Vaccinia virus VACWR010 – Protein C10

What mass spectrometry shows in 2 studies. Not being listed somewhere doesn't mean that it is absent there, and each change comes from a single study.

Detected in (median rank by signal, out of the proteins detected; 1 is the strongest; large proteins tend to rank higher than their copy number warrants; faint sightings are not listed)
- HFFF-TERT fibroblasts (Homo sapiens with Vaccinia virus) [rank 520 of 7200 (1 study)]

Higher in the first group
- vaccinia virus 4 h vs 18 h mock — human HFFF-TERT fibroblasts — 2.3× (n=3)
- vaccinia virus 6 h vs 18 h mock — human HFFF-TERT fibroblasts — 6× (n=3)
- vaccinia virus 8 h vs 18 h mock — human HFFF-TERT fibroblasts — 10× (n=3)
- vaccinia virus 12 h vs 18 h mock — human HFFF-TERT fibroblasts — 15× (n=3); this study has 2 more such comparisons
- vvDD-IL15 vaccinia virus infection vs mock — human PANC-1 pancreatic carcinoma cells — 4.1× (n=4)
- vvDD-IL2 vaccinia virus infection vs mock — human PANC-1 pancreatic carcinoma cells — 3.4× (n=4)

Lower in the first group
- MG132 (from 2 h after infection) vs no MG132, in vaccinia virus infection at 12 h — human HFFF-TERT fibroblasts — 2× (n=3)